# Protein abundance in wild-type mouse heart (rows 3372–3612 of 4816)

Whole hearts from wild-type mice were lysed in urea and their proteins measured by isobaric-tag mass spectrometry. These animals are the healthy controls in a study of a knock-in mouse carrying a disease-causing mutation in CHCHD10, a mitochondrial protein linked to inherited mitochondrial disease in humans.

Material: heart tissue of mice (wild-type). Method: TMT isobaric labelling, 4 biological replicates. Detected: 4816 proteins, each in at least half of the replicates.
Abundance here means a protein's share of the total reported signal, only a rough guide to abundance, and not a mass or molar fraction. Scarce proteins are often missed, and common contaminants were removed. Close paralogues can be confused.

| gene name | accession | description | amount (ppm) |
| --- | --- | --- | --- |
| Nudt4 | Q8R2U6 | Diphosphoinositol polyphosphate phosphohydrolase 2 | 6.5 |
| Ppcs | Q8VDG5 | Phosphopantothenate--cysteine ligase | 6.5 |
| Smim26 | Q3V460 | Gene model 561, (NCBI) | 6.5 |
| Actbl2 | Q8BFZ3 | Beta-actin-like protein 2 | 6.5 |
| Gypc | Q78HU7 | Glycophorin-C | 6.5 |
| Q8C3W1 | Q8C3W1 | Uncharacterized protein C1orf198 homolog | 6.5 |
| Card19 | Q9D1I2 | Caspase recruitment domain-containing protein 19 | 6.5 |
| Cnot3 | Q8K0V4 | CCR4-NOT transcription complex subunit 3 | 6.5 |
| Rfesd | Q8K2P6 | Rieske domain-containing protein | 6.4 |
| Gnb3 | Q61011 | Guanine nucleotide-binding protein G(I)/G(S)/G(T) subunit beta-3 | 6.4 |
| Arfgap1 | Q9EPJ9 | ADP-ribosylation factor GTPase-activating protein 1 | 6.4 |
| Poglut2 | Q9JHP7 | Protein O-glucosyltransferase 2 | 6.4 |
| Pygl | Q9ET01 | Glycogen phosphorylase, liver form | 6.4 |
| Ncstn | P57716 | Nicastrin | 6.4 |
| Rpa1 | Q8VEE4 | Replication protein A 70 kDa DNA-binding subunit | 6.4 |
| Rprd1b | Q9CSU0 | Regulation of nuclear pre-mRNA domain-containing protein 1B | 6.4 |
| Dffa | O54786 | DNA fragmentation factor subunit alpha | 6.4 |
| Ptbp3 | Q8BHD7 | Polypyrimidine tract-binding protein 3 | 6.3 |
| Mien1 | Q9CQ86 | Migration and invasion enhancer 1 | 6.3 |
| Papss2 | O88428 | Bifunctional 3'-phosphoadenosine 5'-phosphosulfate synthase 2 | 6.3 |
| Wdr48 | Q8BH57 | WD repeat-containing protein 48 | 6.3 |
| Rabgef1 | Q9JM13 | Rab5 GDP/GTP exchange factor | 6.3 |
| Txnip | Q8BG60 | Thioredoxin-interacting protein | 6.3 |
| Uqcc5 | Q8C1Q6 | Ubiquinol-cytochrome c reductase complex assembly factor 5 | 6.3 |
| Necap2 | Q9D1J1 | Adaptin ear-binding coat-associated protein 2 | 6.3 |
| Ptpn1 | P35821 | Tyrosine-protein phosphatase non-receptor type 1 | 6.3 |
| Ppie | Q9QZH3 | Peptidyl-prolyl cis-trans isomerase E | 6.3 |
| Dus3l | Q91XI1 | tRNA-dihydrouridine(47) synthase [NAD(P)(+)]-like | 6.3 |
| Glyr1 | Q922P9 | Cytokine-like nuclear factor N-PAC | 6.3 |
| Ube2v2 | Q9D2M8 | Ubiquitin-conjugating enzyme E2 variant 2 | 6.3 |
| Tubb1 | A2AQ07 | Tubulin beta-1 chain | 6.3 |
| Dnajb5 | O89114 | DnaJ homolog subfamily B member 5 | 6.3 |
| C4bpa | P08607 | C4b-binding protein | 6.2 |
| Tmem126b | Q9D1R1 | Complex I assembly factor TMEM126B, mitochondrial | 6.2 |
| Ubtf | P25976 | Nucleolar transcription factor 1 | 6.2 |
| Dctn5 | Q9QZB9 | Dynactin subunit 5 | 6.2 |
| Abhd10 | Q6PE15 | Palmitoyl-protein thioesterase ABHD10, mitochondrial | 6.2 |
| Pdlim4 | P70271 | PDZ and LIM domain protein 4 | 6.2 |
| Ubfd1 | Q78JW9 | Ubiquitin domain-containing protein UBFD1 | 6.2 |
| Lbh | Q9CX60 | Protein LBH | 6.2 |
| Mrps25 | Q9D125 | Small ribosomal subunit protein mS25 | 6.2 |
| Crp | P14847 | C-reactive protein | 6.2 |
| S100b | P50114 | Protein S100-B | 6.2 |
| Masp2 | Q91WP0 | Mannan-binding lectin serine protease 2 | 6.1 |
| Lrrc20 | Q8CI70 | Leucine-rich repeat-containing protein 20 | 6.1 |
| Gipc1 | Q9Z0G0 | PDZ domain-containing protein GIPC1 | 6.1 |
| Rab9a | Q9R0M6 | Ras-related protein Rab-9A | 6.1 |
| Ciao1 | Q99KN2 | Probable cytosolic iron-sulfur protein assembly protein CIAO1 | 6.1 |
| Fam234a | Q8C0Z1 | Protein FAM234A | 6.1 |
| Cox11 | Q6P8I6 | Cytochrome c oxidase assembly protein COX11, mitochondrial | 6.1 |
| Lemd2 | Q6DVA0 | LEM domain-containing protein 2 | 6.1 |
| Aifm2 | Q8BUE4 | Ferroptosis suppressor protein 1 | 6.1 |
| Spryd7 | Q3TFQ1 | SPRY domain-containing protein 7 | 6.1 |
| Aurkaip1 | Q9DCJ7 | Small ribosomal subunit protein mS38 | 6.1 |
| Trmt112 | Q9DCG9 | Multifunctional methyltransferase subunit TRM112-like protein | 6.1 |
| Lamtor5 | Q9D1L9 | Ragulator complex protein LAMTOR5 | 6.1 |
| Golga5 | Q9QYE6 | Golgin subfamily A member 5 | 6.1 |
| Lsm2 | O35900 | U6 snRNA-associated Sm-like protein LSm2 | 6.1 |
| Uba7 | Q9DBK7 | Ubiquitin-like modifier-activating enzyme 7 | 6.1 |
| Rab24 | P35290 | Ras-related protein Rab-24 | 6 |
| Tacc1 | Q6Y685 | Transforming acidic coiled-coil-containing protein 1 | 6 |
| Raver1 | Q9CW46 | Ribonucleoprotein PTB-binding 1 | 6 |
| Cdc37l1 | Q9CZP7 | Hsp90 co-chaperone Cdc37-like 1 | 6 |
| Npy | P57774 | Pro-neuropeptide Y | 6 |
| Myg1 | Q9JK81 | MYG1 exonuclease | 6 |
| Stx17 | Q9D0I4 | Syntaxin-17 | 6 |
| Khdrbs3 | Q9R226 | KH domain-containing, RNA-binding, signal transduction-associated protein 3 | 6 |
| Siglec1 | Q62230 | Sialoadhesin | 6 |
| Fam3c | Q91VU0 | Protein FAM3C | 6 |
| Pld3 | O35405 | 5'-3' exonuclease PLD3 | 6 |
| Nhp2 | Q9CRB2 | H/ACA ribonucleoprotein complex subunit 2 | 6 |
| Igkv2-137 | P01630 | Ig kappa chain V-II region 7S34.1 | 6 |
| Nxf1 | Q99JX7 | Nuclear RNA export factor 1 | 6 |
| Asap1 | Q9QWY8 | Arf-GAP with SH3 domain, ANK repeat and PH domain-containing protein 1 | 6 |
| Stn1 | Q8K2X3 | CST complex subunit STN1 | 6 |
| Plcb1 | Q9Z1B3 | 1-phosphatidylinositol 4,5-bisphosphate phosphodiesterase beta-1 | 5.9 |
| Trim25 | Q61510 | E3 ubiquitin/ISG15 ligase TRIM25 | 5.9 |
| Dock7 | Q8R1A4 | Dedicator of cytokinesis protein 7 | 5.9 |
| Itgb3 | O54890 | Integrin beta-3 | 5.9 |
| Ddx42 | Q810A7 | ATP-dependent RNA helicase DDX42 | 5.9 |
| Ptbp2 | Q91Z31 | Polypyrimidine tract-binding protein 2 | 5.9 |
| Gdpd1 | Q9CRY7 | Lysophospholipase D GDPD1 | 5.9 |
| Casp3 | P70677 | Caspase-3 | 5.9 |
| Gtpbp6 | Q3U6U5 | Putative GTP-binding protein 6 | 5.9 |
| Hpca | P84075 | Neuron-specific calcium-binding protein hippocalcin | 5.9 |
| Ikbip | Q9DBZ1 | Inhibitor of nuclear factor kappa-B kinase-interacting protein | 5.9 |
| Igfals | P70389 | Insulin-like growth factor-binding protein complex acid labile subunit | 5.9 |
| Lmf2 | Q8C3X8 | Lipase maturation factor 2 | 5.9 |
| Wdfy1 | E9Q4P1 | WD repeat and FYVE domain-containing protein 1 | 5.9 |
| Psmg2 | Q9EST4 | Proteasome assembly chaperone 2 | 5.9 |
| Nfkb1 | P25799 | Nuclear factor NF-kappa-B p105 subunit | 5.9 |
| Gng10 | Q9CXP8 | Guanine nucleotide-binding protein G(I)/G(S)/G(O) subunit gamma-10 | 5.9 |
| Chil3 | O35744 | Chitinase-like protein 3 | 5.9 |
| Mfap4 | Q9D1H9 | Microfibril-associated glycoprotein 4 | 5.8 |
| Rigi | Q6Q899 | Antiviral innate immune response receptor RIG-I | 5.8 |
| Npc2 | Q9Z0J0 | NPC intracellular cholesterol transporter 2 | 5.8 |
| Stx6 | Q9JKK1 | Syntaxin-6 | 5.8 |
| Gemin5 | Q8BX17 | Gem-associated protein 5 | 5.8 |
| Cpped1 | Q8BFS6 | Serine/threonine-protein phosphatase CPPED1 | 5.8 |
| Ggct | Q9D7X8 | Gamma-glutamylcyclotransferase | 5.8 |
| Sec24b | Q80ZX0 | SEC24 homolog B, COPII coat complex component | 5.8 |
| Sgpl1 | Q8R0X7 | Sphingosine-1-phosphate lyase 1 | 5.8 |
| Mknk1 | O08605 | MAP kinase-interacting serine/threonine-protein kinase 1 | 5.8 |
| Daam1 | Q8BPM0 | Disheveled-associated activator of morphogenesis 1 | 5.8 |
| Diaph1 | O08808 | Protein diaphanous homolog 1 | 5.7 |
| Il6st | Q00560 | Interleukin-6 receptor subunit beta | 5.7 |
| Ciao3 | Q7TMW6 | Cytosolic iron-sulfur assembly component 3 | 5.7 |
| Q6PIU9 | Q6PIU9 | Uncharacterized protein FLJ45252 homolog | 5.7 |
| Ddx46 | Q569Z5 | Probable ATP-dependent RNA helicase DDX46 | 5.7 |
| Ensa | P60840 | Alpha-endosulfine | 5.7 |
| Ntn1 | O09118 | Netrin-1 | 5.7 |
| Ighv1-82 | A0A0B4J1J7 | Immunoglobulin heavy variable 1-82 | 5.7 |
| Gmppb | Q8BTZ7 | Mannose-1-phosphate guanylyltransferase catalytic subunit beta | 5.7 |
| Stk39 | Q9Z1W9 | STE20/SPS1-related proline-alanine-rich protein kinase | 5.7 |
| Iws1 | Q8C1D8 | Protein IWS1 homolog | 5.7 |
| Cd82 | P40237 | CD82 antigen | 5.7 |
| Mrps11 | Q9DCA2 | Small ribosomal subunit protein uS11m | 5.7 |
| Ptprm | P28828 | Receptor-type tyrosine-protein phosphatase mu | 5.7 |
| Dnajb12 | Q9QYI4 | DnaJ homolog subfamily B member 12 | 5.7 |
| Kcnab2 | P62482 | Voltage-gated potassium channel subunit beta-2 | 5.7 |
| Jmy | Q9QXM1 | Junction-mediating and -regulatory protein | 5.7 |
| Prpf4 | Q9DAW6 | U4/U6 small nuclear ribonucleoprotein Prp4 | 5.7 |
| Rap1gap2 | Q5SVL6 | Rap1 GTPase-activating protein 2 | 5.6 |
| Bpnt2 | Q80V26 | Golgi-resident adenosine 3',5'-bisphosphate 3'-phosphatase | 5.6 |
| Sil1 | Q9EPK6 | Nucleotide exchange factor SIL1 | 5.6 |
| Hycc1 | Q6P9N1 | Hyccin | 5.6 |
| Rnaset2b/Rnaset2a | C0HKG6 | Ribonuclease T2-B | 5.6 |
| Lyz2 | P08905 | Lysozyme C-2 | 5.6 |
| Fsd1l | Q8BYN5 | FSD1-like protein | 5.6 |
| Sptbn2 | Q68FG2 | Spectrin beta chain | 5.6 |
| Arhgef1 | Q61210 | Rho guanine nucleotide exchange factor 1 | 5.6 |
| Babam2 | Q8K3W0 | BRISC and BRCA1-A complex member 2 | 5.6 |
| Plekha2 | Q9ERS5 | Pleckstrin homology domain-containing family A member 2 | 5.6 |
| Mcrip1 | Q3UGS4 | Mapk-regulated corepressor-interacting protein 1 | 5.6 |
| Rab31 | Q921E2 | Ras-related protein Rab-31 | 5.6 |
| Shank3 | Q4ACU6 | SH3 and multiple ankyrin repeat domains protein 3 | 5.5 |
| Avil | O88398 | Advillin | 5.5 |
| Rex1bd | Q9CYZ6 | Required for excision 1-B domain-containing protein | 5.5 |
| Hdgfl2 | Q3UMU9 | Hepatoma-derived growth factor-related protein 2 | 5.5 |
| Ugdh | O70475 | UDP-glucose 6-dehydrogenase | 5.5 |
| Fnbp1l | Q8K012 | Formin-binding protein 1-like | 5.5 |
| Pon2 | Q62086 | Serum paraoxonase/arylesterase 2 | 5.5 |
| Scly | Q9JLI6 | Selenocysteine lyase | 5.5 |
| Exoc6 | Q8R313 | Exocyst complex component 6 | 5.5 |
| Inpp1 | P49442 | Inositol polyphosphate 1-phosphatase | 5.5 |
| Slc25a35 | Q5SWT3 | Solute carrier family 25 member 35 | 5.5 |
| Hif1an | Q8BLR9 | Hypoxia-inducible factor 1-alpha inhibitor | 5.5 |
| Efnb3 | O35393 | Ephrin-B3 | 5.5 |
| Kif1b | Q60575 | Kinesin-like protein KIF1B | 5.5 |
| Pck1 | Q9Z2V4 | Phosphoenolpyruvate carboxykinase, cytosolic [GTP] | 5.5 |
| Camk1d | Q8BW96 | Calcium/calmodulin-dependent protein kinase type 1D | 5.4 |
| Ufsp2 | Q99K23 | Ufm1-specific protease 2 | 5.4 |
| Chgb | P16014 | Secretogranin-1 | 5.4 |
| Pdcl | Q9DBX2 | Phosducin-like protein | 5.4 |
| Pde6d | O55057 | Retinal rod rhodopsin-sensitive cGMP 3',5'-cyclic phosphodiesterase subunit delta | 5.4 |
| Nmi | O35309 | N-myc-interactor | 5.4 |
| Ubr3 | Q5U430 | E3 ubiquitin-protein ligase UBR3 | 5.4 |
| Ccn2 | P29268 | CCN family member 2 | 5.4 |
| Fam177a1 | Q8BR63 | Protein FAM177A1 | 5.4 |
| Ppp1r14c | Q8R4S0 | Protein phosphatase 1 regulatory subunit 14C | 5.4 |
| Fip1l1 | Q9D824 | Pre-mRNA 3'-end-processing factor FIP1 | 5.4 |
| Bloc1s2 | Q9CWG9 | Biogenesis of lysosome-related organelles complex 1 subunit 2 | 5.4 |
| Prrc1 | Q3UPH1 | Protein PRRC1 | 5.4 |
| Pcolce | Q61398 | Procollagen C-endopeptidase enhancer 1 | 5.4 |
| Mbd2 | Q9Z2E1 | Methyl-CpG-binding domain protein 2 | 5.4 |
| Pcdh1 | Q8CFX3 | Protocadherin 1 | 5.4 |
| Gatc | Q8CBY0 | Glutamyl-tRNA(Gln) amidotransferase subunit C, mitochondrial | 5.4 |
| Plscr3 | Q9JIZ9 | Phospholipid scramblase 3 | 5.4 |
| Gga2 | Q6P5E6 | ADP-ribosylation factor-binding protein GGA2 | 5.3 |
| Nkiras2 | Q9CR56 | NF-kappa-B inhibitor-interacting Ras-like protein 2 | 5.3 |
| Plekhm2 | Q80TQ5 | Pleckstrin homology domain-containing family M member 2 | 5.3 |
| Gpsm1 | Q6IR34 | G-protein-signaling modulator 1 | 5.3 |
| Scamp4 | Q9JKV5 | Secretory carrier-associated membrane protein 4 | 5.3 |
| Nrbp1 | Q99J45 | Nuclear receptor-binding protein | 5.3 |
| Igsf8 | Q8R366 | Immunoglobulin superfamily member 8 | 5.3 |
| Mrpl10 | Q3TBW2 | Large ribosomal subunit protein uL10m | 5.3 |
| Alkbh7 | Q9D6Z0 | Alpha-ketoglutarate-dependent dioxygenase alkB homolog 7, mitochondrial | 5.3 |
| Dnajc24 | Q91ZF0 | DnaJ homolog subfamily C member 24 | 5.3 |
| Arhgef6 | Q8K4I3 | Rho guanine nucleotide exchange factor 6 | 5.3 |
| Tmed1 | Q3V009 | Transmembrane emp24 domain-containing protein 1 | 5.3 |
| Pgm3 | Q9CYR6 | Phosphoacetylglucosamine mutase | 5.3 |
| Exosc5 | Q9CRA8 | Exosome complex component RRP46 | 5.2 |
| Epha4 | Q03137 | Ephrin type-A receptor 4 | 5.2 |
| Hapln1 | Q9QUP5 | Hyaluronan and proteoglycan link protein 1 | 5.2 |
| Lsm3 | P62311 | U6 snRNA-associated Sm-like protein LSm3 | 5.2 |
| Psd3 | Q2PFD7 | PH and SEC7 domain-containing protein 3 | 5.2 |
| Creg1 | O88668 | Protein CREG1 | 5.2 |
| Slc27a4 | Q91VE0 | Long-chain fatty acid transport protein 4 | 5.2 |
| Pip4k2b | Q80XI4 | Phosphatidylinositol 5-phosphate 4-kinase type-2 beta | 5.2 |
| Sec16a | E9QAT4 | Protein transport protein Sec16A | 5.2 |
| Trim47 | Q8C0E3 | E3 ubiquitin-protein ligase TRIM47 | 5.2 |
| Rnf2 | Q9CQJ4 | E3 ubiquitin-protein ligase RING2 | 5.2 |
| Myl12b | Q3THE2 | Myosin regulatory light chain 12B | 5.2 |
| Ciao2b | Q9D187 | Cytosolic iron-sulfur assembly component 2B | 5.2 |
| Emc4 | Q9CZX9 | ER membrane protein complex subunit 4 | 5.1 |
| Ahsa2 | Q8N9S3 | Activator of 90 kDa heat shock protein ATPase homolog 2 | 5.1 |
| Commd7 | Q8BG94 | COMM domain-containing protein 7 | 5.1 |
| Impact | O55091 | Protein IMPACT | 5.1 |
| Tfb1m | Q8JZM0 | Dimethyladenosine transferase 1, mitochondrial | 5.1 |
| Snx18 | Q91ZR2 | Sorting nexin-18 | 5.1 |
| Anapc4 | Q91W96 | Anaphase-promoting complex subunit 4 | 5.1 |
| Nup155 | Q99P88 | Nuclear pore complex protein Nup155 | 5.1 |
| Hnmt | Q91VF2 | Histamine N-methyltransferase | 5.1 |
| Larp4 | Q8BWW4 | La-related protein 4 | 5.1 |
| Gucy1b1 | O54865 | Guanylate cyclase soluble subunit beta-1 | 5.1 |
| Ddx23 | D3Z0M9 | Probable ATP-dependent RNA helicase DDX23 | 5.1 |
| Plod3 | Q9R0E1 | Multifunctional procollagen lysine hydroxylase and glycosyltransferase LH3 | 5.1 |
| Pofut1 | Q91ZW2 | GDP-fucose protein O-fucosyltransferase 1 | 5.1 |
| Ube2h | P62257 | Ubiquitin-conjugating enzyme E2 H | 5.1 |
| Vps51 | Q3UVL4 | Vacuolar protein sorting-associated protein 51 homolog | 5.1 |
| Slc29a1 | Q9JIM1 | Equilibrative nucleoside transporter 1 | 5.1 |
| Lrrc2 | Q8VDB8 | Leucine-rich repeat-containing protein 2 | 5.1 |
| Rab3c | P62823 | Ras-related protein Rab-3C | 5.1 |
| Kank2 | Q8BX02 | KN motif and ankyrin repeat domain-containing protein 2 | 5.1 |
| Prkaa1 | Q5EG47 | 5'-AMP-activated protein kinase catalytic subunit alpha-1 | 5 |
| Wdr45b | Q9CR39 | WD repeat domain phosphoinositide-interacting protein 3 | 5 |
| Rpusd3 | Q14AI6 | Mitochondrial mRNA pseudouridine synthase Rpusd3 | 5 |
| Jchain | P01592 | Immunoglobulin J chain | 5 |
| Cyth1 | Q9QX11 | Cytohesin-1 | 5 |
| Wdr44 | Q6NVE8 | WD repeat-containing protein 44 | 5 |
| C1qa | P98086 | Complement C1q subcomponent subunit A | 5 |
| Ccdc50 | Q810U5 | Coiled-coil domain-containing protein 50 | 5 |
| Vipas39 | Q8BGQ1 | Spermatogenesis-defective protein 39 homolog | 5 |
| Arih2 | Q9Z1K6 | E3 ubiquitin-protein ligase ARIH2 | 5 |
| Sort1 | Q6PHU5 | Sortilin | 5 |
| Vamp2 | P63044 | Vesicle-associated membrane protein 2 | 5 |
| Efemp2 | Q9WVJ9 | EGF-containing fibulin-like extracellular matrix protein 2 | 5 |
| Ppp4c | P97470 | Serine/threonine-protein phosphatase 4 catalytic subunit | 5 |
| Fgfr1op2 | Q9CRA9 | FGFR1 oncogene partner 2 homolog | 5 |
| Txndc9 | Q9CQ79 | Thioredoxin domain-containing protein 9 | 5 |
| Emilin1 | Q99K41 | EMILIN-1 | 5 |
| Rmdn3 | Q3UJU9 | Regulator of microtubule dynamics protein 3 | 5 |
| Pex14 | Q9R0A0 | Peroxisomal membrane protein PEX14 | 4.9 |
| Pde2a | Q922S4 | cGMP-dependent 3',5'-cyclic phosphodiesterase | 4.9 |
| Bnip1 | Q6QD59 | Vesicle transport protein SEC20 | 4.9 |
| Cryzl2 | Q3UNZ8 | Quinone oxidoreductase-like protein 2 | 4.9 |
| Borcs8 | Q9D6Y4 | BLOC-1-related complex subunit 8 | 4.9 |
| Crbn | Q8C7D2 | Protein cereblon | 4.9 |
| Lrrc10 | Q8K3W2 | Leucine-rich repeat-containing protein 10 | 4.9 |
| Igkv1-135 | A0A0B4J1H7 | Immunoglobulin kappa variable 1-135 | 4.9 |
| Tecrl | Q8BFZ1 | Trans-2,3-enoyl-CoA reductase-like | 4.9 |